Title: F2DIT7 – Predicted protein in Hordeum vulgare

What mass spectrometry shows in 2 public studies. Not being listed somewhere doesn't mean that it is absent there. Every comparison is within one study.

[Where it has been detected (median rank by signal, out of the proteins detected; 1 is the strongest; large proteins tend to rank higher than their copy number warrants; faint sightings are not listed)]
* root: #440 of 1900 (1 study)
* root tip: #790 of 3900 (1 study)
* shoot: #540 of 1800 (1 study)

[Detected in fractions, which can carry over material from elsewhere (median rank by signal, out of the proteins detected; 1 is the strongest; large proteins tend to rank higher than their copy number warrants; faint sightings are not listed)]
* root tip, chromosome-depleted fraction: #700 of 4200 (1 study)
* root tip, chromosomes: #900 of 3400 (1 study)